**Whole-cell proteome of human 2102Ep embryonal carcinoma cells (1 to 290 of 3196)**

2102Ep is a human embryonal carcinoma line derived from a testicular germ cell tumour. Its cells share many features with embryonic stem cells and are widely used as a pluripotent reference. Whole-cell extracts were analysed by label-free shotgun mass spectrometry.

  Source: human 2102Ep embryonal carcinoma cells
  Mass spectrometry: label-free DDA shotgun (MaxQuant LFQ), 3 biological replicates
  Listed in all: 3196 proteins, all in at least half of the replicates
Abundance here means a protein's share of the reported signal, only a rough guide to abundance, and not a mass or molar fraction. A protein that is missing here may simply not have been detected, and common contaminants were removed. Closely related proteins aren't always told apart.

| gene | accession | protein | share (%) |
| --- | --- | --- | --- |
| GAPDH | P04406 | Glyceraldehyde-3-phosphate dehydrogenase | 2.7 |
| ACTG1 | P63261 | Actin, cytoplasmic 2 | 2.6 |
| ENO1 | P06733 | Alpha-enolase | 1.6 |
| TPI1 | P60174 | Triosephosphate isomerase | 1.5 |
| VIM | P08670 | Vimentin | 1.5 |
| EEF1A1/EEF1A1P5 | P68104 | Elongation factor 1-alpha 1 | 1.2 |
| H4C1 | P62805 | Histone H4 | 1.2 |
| HSPA8 | P11142 | Heat shock cognate 71 kDa protein | 1.1 |
| EEF2 | P13639 | Elongation factor 2 | 1.1 |
| HSP90AA1 | P07900 | Heat shock protein HSP 90-alpha | 1.1 |
| TUBA1B | P68363 | Tubulin alpha-1B chain | 1 |
| TUBB4B | P68371 | Tubulin beta-4B chain | 1 |
| FLNA | P21333 | Filamin-A | 0.88 |
| LDHB | P07195 | L-lactate dehydrogenase B chain | 0.88 |
| PKM | P14618 | Pyruvate kinase PKM | 0.85 |
| KRT8 | P05787 | Keratin, type II cytoskeletal 8 | 0.82 |
| PRDX1 | Q06830 | Peroxiredoxin-1 | 0.75 |
| ALDOA | P04075 | Fructose-bisphosphate aldolase A | 0.75 |
| H2BC14/H2BC15/H2BC9/… | Q99879 | Histone H2B type 1-M | 0.74 |
| HSP90AB1 | P08238 | Heat shock protein HSP 90-beta | 0.7 |
| PGK1 | P00558 | Phosphoglycerate kinase 1 | 0.63 |
| HSPA5 | P11021 | Endoplasmic reticulum chaperone BiP | 0.62 |
| NPM1 | P06748 | Nucleophosmin | 0.61 |
| FKBP4 | Q02790 | Peptidyl-prolyl cis-trans isomerase FKBP4 | 0.61 |
| TKT | P29401 | Transketolase | 0.61 |
| KRT18 | P05783 | Keratin, type I cytoskeletal 18 | 0.6 |
| H2AC20/H2AC18 | Q16777 | Histone H2A type 2-C | 0.6 |
| H3C15 | Q71DI3 | Histone H3.2 | 0.58 |
| CLTC | Q00610 | Clathrin heavy chain 1 | 0.57 |
| PPIA | P62937 | Peptidyl-prolyl cis-trans isomerase A | 0.56 |
| HNRNPA1 | P09651 | Heterogeneous nuclear ribonucleoprotein A1 | 0.56 |
| HSP90B1 | P14625 | Endoplasmin | 0.55 |
| HSPD1 | P10809 | 60 kDa heat shock protein, mitochondrial | 0.53 |
| HSPA9 | P38646 | Stress-70 protein, mitochondrial | 0.5 |
| HNRNPA2B1 | P22626 | Heterogeneous nuclear ribonucleoproteins A2/B1 | 0.48 |
| PFN1 | P07737 | Profilin-1 | 0.44 |
| FLNC | Q14315 | Filamin-C | 0.43 |
| VCP | P55072 | Transitional endoplasmic reticulum ATPase | 0.43 |
| GSTP1 | P09211 | Glutathione S-transferase P | 0.39 |
| LDHA | P00338 | L-lactate dehydrogenase A chain | 0.39 |
| PDIA3 | P30101 | Protein disulfide-isomerase A3 | 0.38 |
| CALR | P27797 | Calreticulin | 0.38 |
| ACTN1 | P12814 | Alpha-actinin-1 | 0.36 |
| HNRNPU | Q00839 | Heterogeneous nuclear ribonucleoprotein U | 0.36 |
| EIF4A1 | P60842 | Eukaryotic initiation factor 4A-I | 0.35 |
| NME2 | P22392 | Nucleoside diphosphate kinase B | 0.35 |
| ANXA2/ANXA2P2 | P07355 | Annexin A2 | 0.34 |
| ATP5F1B | P06576 | ATP synthase F(1) complex subunit beta, mitochondrial | 0.34 |
| HSPA4 | P34932 | Heat shock 70 kDa protein 4 | 0.3 |
| MYH9 | P35579 | Myosin-9 | 0.29 |
| PRKDC | P78527 | DNA-dependent protein kinase catalytic subunit | 0.29 |
| SERPINH1 | P50454 | Serpin H1 | 0.29 |
| SLC25A6 | P12236 | ADP/ATP translocase 3 | 0.29 |
| HNRNPK | P61978 | Heterogeneous nuclear ribonucleoprotein K | 0.29 |
| FASN | P49327 | Fatty acid synthase | 0.28 |
| PGAM1 | P18669 | Phosphoglycerate mutase 1 | 0.28 |
| P4HB | P07237 | Protein disulfide-isomerase | 0.28 |
| NCL | P19338 | Nucleolin | 0.27 |
| RPS27A | P62979 | Ubiquitin-ribosomal protein eS31 fusion protein | 0.27 |
| MDH2 | P40926 | Malate dehydrogenase, mitochondrial | 0.26 |
| MSN | P26038 | Moesin | 0.26 |
| FLNB | O75369 | Filamin-B | 0.26 |
| UBA1 | P22314 | Ubiquitin-like modifier-activating enzyme 1 | 0.25 |
| YWHAE | P62258 | 14-3-3 protein epsilon | 0.25 |
| FSCN1 | Q16658 | Fascin | 0.25 |
| CFL1 | P23528 | Cofilin-1 | 0.24 |
| LRPPRC | P42704 | Leucine-rich PPR motif-containing protein, mitochondrial | 0.24 |
| PTBP1 | P26599 | Polypyrimidine tract-binding protein 1 | 0.24 |
| DHX9 | Q08211 | ATP-dependent RNA helicase A | 0.23 |
| PARP1 | P09874 | Poly [ADP-ribose] polymerase 1 | 0.23 |
| ATP5F1A | P25705 | ATP synthase F(1) complex subunit alpha, mitochondrial | 0.23 |
| RPL4 | P36578 | Large ribosomal subunit protein uL4 | 0.23 |
| RPSA | P08865 | Small ribosomal subunit protein uS2 | 0.22 |
| RAN | P62826 | GTP-binding nuclear protein Ran | 0.22 |
| LMNA | P02545 | Prelamin-A/C | 0.22 |
| YWHAZ | P63104 | 14-3-3 protein zeta/delta | 0.22 |
| CCT8 | P50990 | T-complex protein 1 subunit theta | 0.22 |
| HNRNPM | P52272 | Heterogeneous nuclear ribonucleoprotein M | 0.22 |
| ANPEP | P15144 | Aminopeptidase N | 0.21 |
| GANAB | Q14697 | Neutral alpha-glucosidase AB | 0.21 |
| XRCC5 | P13010 | X-ray repair cross-complementing protein 5 | 0.21 |
| SFPQ | P23246 | Splicing factor, proline- and glutamine-rich | 0.21 |
| HNRNPC | P07910 | Heterogeneous nuclear ribonucleoproteins C1/C2 | 0.21 |
| EEF1G | P26641 | Elongation factor 1-gamma | 0.21 |
| PGD | P52209 | 6-phosphogluconate dehydrogenase, decarboxylating | 0.21 |
| EIF5A/EIF5AL1 | P63241 | Eukaryotic translation initiation factor 5A-1 | 0.21 |
| RPS4X | P62701 | Small ribosomal subunit protein eS4, X isoform | 0.2 |
| HNRNPL | P14866 | Heterogeneous nuclear ribonucleoprotein L | 0.2 |
| ANXA6 | P08133 | Annexin A6 | 0.2 |
| DYNC1H1 | Q14204 | Cytoplasmic dynein 1 heavy chain 1 | 0.2 |
| ANXA1 | P04083 | Annexin A1 | 0.2 |
| ILF3 | Q12906 | Interleukin enhancer-binding factor 3 | 0.2 |
| RCC2 | Q9P258 | Protein RCC2 | 0.2 |
| ANXA5 | P08758 | Annexin A5 | 0.19 |
| AHCY | P23526 | Adenosylhomocysteinase | 0.19 |
| CCT3 | P49368 | T-complex protein 1 subunit gamma | 0.19 |
| SET | Q01105 | Protein SET | 0.19 |
| RACK1 | P63244 | Small ribosomal subunit protein RACK1 | 0.19 |
| RPL7A | P62424 | Large ribosomal subunit protein eL8 | 0.19 |
| DDX5 | P17844 | Probable ATP-dependent RNA helicase DDX5 | 0.19 |
| PDIA4 | P13667 | Protein disulfide-isomerase A4 | 0.18 |
| RPS3 | P23396 | Small ribosomal subunit protein uS3 | 0.18 |
| NONO | Q15233 | Non-POU domain-containing octamer-binding protein | 0.18 |
| PPIB | P23284 | Peptidyl-prolyl cis-trans isomerase B | 0.18 |
| XRCC6 | P12956 | X-ray repair cross-complementing protein 6 | 0.18 |
| RPL7 | P18124 | Large ribosomal subunit protein uL30 | 0.18 |
| HMGB1/HMGB1P1 | P09429 | High mobility group protein B1 | 0.18 |
| TRIM28 | Q13263 | Transcription intermediary factor 1-beta | 0.18 |
| KPNB1 | Q14974 | Importin subunit beta-1 | 0.17 |
| PABPC1 | P11940 | Polyadenylate-binding protein 1 | 0.17 |
| PHB2 | Q99623 | Prohibitin-2 | 0.17 |
| RPS3A | P61247 | Small ribosomal subunit protein eS1 | 0.17 |
| TLN1 | Q9Y490 | Talin-1 | 0.17 |
| PLS3 | P13797 | Plastin-3 | 0.17 |
| CCT5 | P48643 | T-complex protein 1 subunit epsilon | 0.17 |
| PLEC | Q15149 | Plectin | 0.17 |
| PHB1 | P35232 | Prohibitin 1 | 0.17 |
| PDIA6 | Q15084 | Protein disulfide-isomerase A6 | 0.16 |
| CCT2 | P78371 | T-complex protein 1 subunit beta | 0.16 |
| PAICS | P22234 | Bifunctional phosphoribosylaminoimidazole carboxylase/phosphoribosylaminoimidazole succinocarboxamide synthetase | 0.16 |
| UCHL1 | P09936 | Ubiquitin carboxyl-terminal hydrolase isozyme L1 | 0.16 |
| CAP1 | Q01518 | Adenylyl cyclase-associated protein 1 | 0.16 |
| CCT7 | Q99832 | T-complex protein 1 subunit eta | 0.16 |
| DDX39B | Q13838 | Spliceosome RNA helicase DDX39B | 0.16 |
| MATR3 | P43243 | Matrin-3 | 0.16 |
| ACTN4 | O43707 | Alpha-actinin-4 | 0.16 |
| ACLY | P53396 | ATP-citrate synthase | 0.16 |
| RPS9 | P46781 | Small ribosomal subunit protein uS4 | 0.15 |
| LGALS1 | P09382 | Galectin-1 | 0.15 |
| RPLP0/RPLP0P6 | P05388 | Large ribosomal subunit protein uL10 | 0.15 |
| GDI2 | P50395 | Rab GDP dissociation inhibitor beta | 0.15 |
| LMNB1 | P20700 | Lamin-B1 | 0.15 |
| TUBB | P07437 | Tubulin beta chain | 0.15 |
| HNRNPH1 | P31943 | Heterogeneous nuclear ribonucleoprotein H | 0.15 |
| RPL3 | P39023 | Large ribosomal subunit protein uL3 | 0.15 |
| RPS8 | P62241 | Small ribosomal subunit protein eS8 | 0.15 |
| PRDX6 | P30041 | Peroxiredoxin-6 | 0.15 |
| VCL | P18206 | Vinculin | 0.14 |
| CANX | P27824 | Calnexin | 0.14 |
| ATIC | P31939 | Bifunctional purine biosynthesis protein ATIC | 0.14 |
| RPS2 | P15880 | Small ribosomal subunit protein uS5 | 0.14 |
| RPL18 | Q07020 | Large ribosomal subunit protein eL18 | 0.14 |
| TUBB2B | Q9BVA1 | Tubulin beta-2B chain | 0.14 |
| PARK7 | Q99497 | Parkinson disease protein 7 | 0.14 |
| TAGLN2 | P37802 | Transgelin-2 | 0.14 |
| PHGDH | O43175 | D-3-phosphoglycerate dehydrogenase | 0.14 |
| CCT4 | P50991 | T-complex protein 1 subunit delta | 0.14 |
| PEBP1 | P30086 | Phosphatidylethanolamine-binding protein 1 | 0.14 |
| IDH1 | O75874 | Isocitrate dehydrogenase [NADP] cytoplasmic | 0.14 |
| H1-5 | P16401 | Histone H1.5 | 0.14 |
| DKFZp686J1372 | Q5HYB6 | Epididymis luminal protein 189 | 0.14 |
| AK4 | P27144 | Adenylate kinase 4, mitochondrial | 0.14 |
| KHSRP | Q92945 | Far upstream element-binding protein 2 | 0.14 |
| STIP1 | P31948 | Stress-induced-phosphoprotein 1 | 0.13 |
| HNRNPA3 | P51991 | Heterogeneous nuclear ribonucleoprotein A3 | 0.13 |
| SPTAN1 | Q13813 | Spectrin alpha chain, non-erythrocytic 1 | 0.13 |
| GPI | P06744 | Glucose-6-phosphate isomerase | 0.13 |
| RPL6 | Q02878 | Large ribosomal subunit protein eL6 | 0.13 |
| RPLP2 | P05387 | Large ribosomal subunit protein P2 | 0.13 |
| AARS1 | P49588 | Alanine--tRNA ligase, cytoplasmic | 0.13 |
| PRKCSH | P14314 | Glucosidase 2 subunit beta | 0.13 |
| PA2G4 | Q9UQ80 | Proliferation-associated protein 2G4 | 0.13 |
| LIN28A | Q9H9Z2 | Protein lin-28 homolog A | 0.12 |
| ACTC1 | P68032 | Actin, alpha cardiac muscle 1 | 0.12 |
| PCNA | P12004 | Proliferating cell nuclear antigen | 0.12 |
| RPL5 | P46777 | Large ribosomal subunit protein uL18 | 0.12 |
| IQGAP1 | P46940 | Ras GTPase-activating-like protein IQGAP1 | 0.12 |
| PSAT1 | Q9Y617 | Phosphoserine aminotransferase | 0.12 |
| HNRNPD | Q14103 | Heterogeneous nuclear ribonucleoprotein D0 | 0.12 |
| RPS11 | P62280 | Small ribosomal subunit protein uS17 | 0.12 |
| WARS1 | P23381 | Tryptophan--tRNA ligase, cytoplasmic | 0.12 |
| CTSD | P07339 | Cathepsin D | 0.12 |
| FABP5 | Q01469 | Fatty acid-binding protein 5 | 0.12 |
| H1-2 | P16403 | Histone H1.2 | 0.12 |
| RPS16 | P62249 | Small ribosomal subunit protein uS9 | 0.12 |
| SPTBN1 | Q01082 | Spectrin beta chain, non-erythrocytic 1 | 0.12 |
| CCT6A | P40227 | T-complex protein 1 subunit zeta | 0.12 |
| IGF2BP1 | Q9NZI8 | Insulin-like growth factor 2 mRNA-binding protein 1 | 0.11 |
| PCBP1 | Q15365 | Poly(rC)-binding protein 1 | 0.11 |
| IMPDH2 | P12268 | Inosine-5'-monophosphate dehydrogenase 2 | 0.11 |
| CSE1L | P55060 | Exportin-2 | 0.11 |
| RPL27 | P61353 | Large ribosomal subunit protein eL27 | 0.11 |
| TUFM | P49411 | Elongation factor Tu, mitochondrial | 0.11 |
| PRDX2 | P32119 | Peroxiredoxin-2 | 0.11 |
| RPL8 | P62917 | Large ribosomal subunit protein uL2 | 0.11 |
| EPRS1 | P07814 | Bifunctional glutamate/proline--tRNA ligase | 0.11 |
| PRDX4 | Q13162 | Peroxiredoxin-4 | 0.11 |
| YWHAQ | P27348 | 14-3-3 protein theta | 0.11 |
| RPL10A | P62906 | Large ribosomal subunit protein uL1 | 0.11 |
| GARS1 | P41250 | Glycine--tRNA ligase | 0.11 |
| PSAP | P07602 | Prosaposin | 0.11 |
| NASP | P49321 | Nuclear autoantigenic sperm protein | 0.11 |
| PSMD2 | Q13200 | 26S proteasome non-ATPase regulatory subunit 2 | 0.11 |
| NAP1L1 | P55209 | Nucleosome assembly protein 1-like 1 | 0.11 |
| SYNCRIP | O60506 | Heterogeneous nuclear ribonucleoprotein Q | 0.11 |
| NARS1 | O43776 | Asparagine--tRNA ligase, cytoplasmic | 0.11 |
| EEF1D | P29692 | Elongation factor 1-delta | 0.11 |
| RPS5 | P46782 | Small ribosomal subunit protein uS7 | 0.11 |
| PPP2R1A | P30153 | Serine/threonine-protein phosphatase 2A 65 kDa regulatory subunit A alpha isoform | 0.1 |
| CAND1 | Q86VP6 | Cullin-associated NEDD8-dissociated protein 1 | 0.1 |
| AKR1B1 | P15121 | Aldo-keto reductase family 1 member B1 | 0.1 |
| ILF2 | Q12905 | Interleukin enhancer-binding factor 2 | 0.1 |
| GOT2 | P00505 | Aspartate aminotransferase, mitochondrial | 0.1 |
| RPL15 | P61313 | Large ribosomal subunit protein eL15 | 0.1 |
| RPS20 | P60866 | Small ribosomal subunit protein uS10 | 0.1 |
| STRAP | Q9Y3F4 | Serine-threonine kinase receptor-associated protein | 0.1 |
| PGM1 | P36871 | Phosphoglucomutase-1 | 0.1 |
| RPL13 | P26373 | Large ribosomal subunit protein eL13 | 0.1 |
| TCP1 | P17987 | T-complex protein 1 subunit alpha | 0.1 |
| RPS13 | P62277 | Small ribosomal subunit protein uS15 | 0.1 |
| RPS19 | P39019 | Small ribosomal subunit protein eS19 | 0.1 |
| MT1X/MT2A/MT1G | P80297 | Metallothionein-1X | 0.1 |
| SOD2 | P04179 | Superoxide dismutase [Mn], mitochondrial | 0.099 |
| VDAC2 | P45880 | Non-selective voltage-gated ion channel VDAC2 | 0.098 |
| DDX3X | O00571 | ATP-dependent RNA helicase DDX3X | 0.098 |
| RECQL | P46063 | ATP-dependent DNA helicase Q1 | 0.098 |
| HYOU1 | Q9Y4L1 | Hypoxia up-regulated protein 1 | 0.098 |
| VDAC1 | P21796 | Non-selective voltage-gated ion channel VDAC1 | 0.098 |
| WDR1 | O75083 | WD repeat-containing protein 1 | 0.096 |
| RPS18 | P62269 | Small ribosomal subunit protein uS13 | 0.096 |
| CKAP4 | Q07065 | Cytoskeleton-associated protein 4 | 0.095 |
| RPL23A | P62750 | Large ribosomal subunit protein uL23 | 0.095 |
| CALM2 | E7EMB3 | Calmodulin | 0.095 |
| EZR | P15311 | Ezrin | 0.094 |
| PCBP2 | Q15366 | Poly(rC)-binding protein 2 | 0.094 |
| ATP1A1 | P05023 | Sodium/potassium-transporting ATPase subunit alpha-1 | 0.093 |
| RPN1 | P04843 | Dolichyl-diphosphooligosaccharide--protein glycosyltransferase subunit 1 | 0.092 |
| RPS12 | P25398 | Small ribosomal subunit protein eS12 | 0.091 |
| MTHFD1 | P11586 | C-1-tetrahydrofolate synthase, cytoplasmic | 0.091 |
| S100A11 | P31949 | Protein S100-A11 | 0.091 |
| SLC25A3 | Q00325 | Solute carrier family 25 member 3 | 0.091 |
| S100A6 | P06703 | Protein S100-A6 | 0.09 |
| USP5 | P45974 | Ubiquitin carboxyl-terminal hydrolase 5 | 0.088 |
| RBMX | P38159 | RNA-binding motif protein, X chromosome | 0.088 |
| HSPA1B/HSPA1A | P0DMV9 | Heat shock 70 kDa protein 1B | 0.087 |
| HSPE1 | P61604 | 10 kDa heat shock protein, mitochondrial | 0.087 |
| PTGES3 | Q15185 | Prostaglandin E synthase 3 | 0.087 |
| DPYSL3 | Q14195 | Dihydropyrimidinase-related protein 3 | 0.086 |
| RPL12 | P30050 | Large ribosomal subunit protein uL11 | 0.086 |
| HSPB1 | P04792 | Heat shock protein beta-1 | 0.086 |
| EIF4A3 | P38919 | Eukaryotic initiation factor 4A-III | 0.086 |
| CS | O75390 | Citrate synthase, mitochondrial | 0.086 |
| RPS15A | P62244 | Small ribosomal subunit protein uS8 | 0.086 |
| SHMT2 | P34897 | Serine hydroxymethyltransferase, mitochondrial | 0.085 |
| PRPF8 | Q6P2Q9 | Pre-mRNA-processing-splicing factor 8 | 0.085 |
| RPL18A | Q02543 | Large ribosomal subunit protein eL20 | 0.084 |
| RPL10 | P27635 | Large ribosomal subunit protein uL16 | 0.084 |
| RPS7 | P62081 | Small ribosomal subunit protein eS7 | 0.083 |
| CTSB | P07858 | Cathepsin B | 0.083 |
| FUS | P35637 | RNA-binding protein FUS | 0.083 |
| TARS1 | P26639 | Threonine--tRNA ligase 1, cytoplasmic | 0.082 |
| GLUD1/GLUD2 | P00367 | Glutamate dehydrogenase 1, mitochondrial | 0.082 |
| STOM | P27105 | Stomatin | 0.082 |
| RPL26 | P61254 | Large ribosomal subunit protein uL24 | 0.081 |
| CAD | P27708 | Multifunctional protein CAD | 0.08 |
| NPEPPS | P55786 | Puromycin-sensitive aminopeptidase | 0.079 |
| OAT | P04181 | Ornithine aminotransferase, mitochondrial | 0.079 |
| COPA | P53621 | Coatomer subunit alpha | 0.079 |
| MIF | P14174 | Macrophage migration inhibitory factor | 0.079 |
| RPL30 | P62888 | Large ribosomal subunit protein eL30 | 0.078 |
| TXN | P10599 | Thioredoxin | 0.078 |
| BCAT1 | P54687 | Branched-chain-amino-acid aminotransferase, cytosolic | 0.077 |
| ARF1/ARF3 | P84077 | ADP-ribosylation factor 1 | 0.076 |
| RPL23 | P62829 | Large ribosomal subunit protein uL14 | 0.076 |
| ERH | P84090 | Enhancer of rudimentary homolog | 0.076 |
| GART | P22102 | Trifunctional purine biosynthetic protein adenosine-3 | 0.076 |
| AHNAK | Q09666 | Neuroblast differentiation-associated protein AHNAK | 0.075 |
| SLC2A3/SLC2A14 | P11169 | Solute carrier family 2, facilitated glucose transporter member 3 | 0.075 |
| CYCS | P99999 | Cytochrome c | 0.075 |
| YWHAB | P31946 | 14-3-3 protein beta/alpha | 0.075 |
| HK1 | P19367 | Hexokinase-1 | 0.075 |
| PFAS | O15067 | Phosphoribosylformylglycinamidine synthase | 0.075 |
| PPP1CA | P62136 | Serine/threonine-protein phosphatase PP1-alpha catalytic subunit | 0.075 |
| CLIC1 | O00299 | Chloride intracellular channel protein 1 | 0.075 |
| DNM1L | O00429 | Dynamin-1-like protein | 0.074 |
| SERBP1 | Q8NC51 | SERPINE1 mRNA-binding protein 1 | 0.073 |
| RPL11 | P62913 | Large ribosomal subunit protein uL5 | 0.073 |
| MDH1 | P40925 | Malate dehydrogenase, cytoplasmic | 0.072 |
| GSTO1 | P78417 | Glutathione S-transferase omega-1 | 0.072 |
| UGP2 | Q16851 | UTP--glucose-1-phosphate uridylyltransferase | 0.072 |
| SND1 | Q7KZF4 | Staphylococcal nuclease domain-containing protein 1 | 0.072 |
| YWHAG | P61981 | 14-3-3 protein gamma | 0.071 |
| G3BP1 | Q13283 | Ras GTPase-activating protein-binding protein 1 | 0.071 |
| RPN2 | P04844 | Dolichyl-diphosphooligosaccharide--protein glycosyltransferase subunit 2 | 0.07 |
| ERP29 | P30040 | Endoplasmic reticulum resident protein 29 | 0.07 |
| HADHA | P40939 | Trifunctional enzyme subunit alpha, mitochondrial | 0.069 |
| EIF3A | Q14152 | Eukaryotic translation initiation factor 3 subunit A | 0.069 |
| CSNK2A1/CSNK2A3 | P68400 | Casein kinase II subunit alpha | 0.069 |
| RPL27A | P46776 | Large ribosomal subunit protein uL15 | 0.069 |
| KRT19 | P08727 | Keratin, type I cytoskeletal 19 | 0.068 |

Glycolytic enzymes lead the list: GAPDH, alpha-enolase and triosephosphate isomerase rank at or near the top. Keratins 8 and 18 are abundant, as in embryonic stem cells. Nucleophosmin and several hnRNPs also rank high.